**OPG124 (mRNA-capping enzyme regulatory subunit OPG124) in Vaccinia virus**

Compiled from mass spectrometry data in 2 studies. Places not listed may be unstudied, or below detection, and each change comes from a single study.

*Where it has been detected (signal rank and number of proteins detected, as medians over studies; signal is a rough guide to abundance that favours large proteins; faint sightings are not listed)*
- HFFF-TERT fibroblasts (Homo sapiens with Vaccinia virus); no. 920 of 7200 (1 study)

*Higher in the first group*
- human HFFF-TERT fibroblasts | vaccinia virus 4 h vs 18 h mock | 4.5× (n=3)
- human HFFF-TERT fibroblasts | vaccinia virus 6 h vs 18 h mock | 9.6× (n=3)
- human HFFF-TERT fibroblasts | vaccinia virus 8 h vs 18 h mock | 13× (n=3)
- human HFFF-TERT fibroblasts | vaccinia virus 12 h vs 18 h mock | 16× (n=3); this study has 4 more such comparisons
- human PANC-1 pancreatic carcinoma cells | vvDD-IL15 vaccinia virus infection vs mock | 4.5× (n=4)
- human PANC-1 pancreatic carcinoma cells | vvDD-IL2 vaccinia virus infection vs mock | 3.9× (n=4)

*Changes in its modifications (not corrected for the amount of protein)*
- S93 phosphorylation (P04318): human PANC-1 pancreatic carcinoma cells | vvDD-IL2 vaccinia virus infection vs mock | 2× higher (n=4)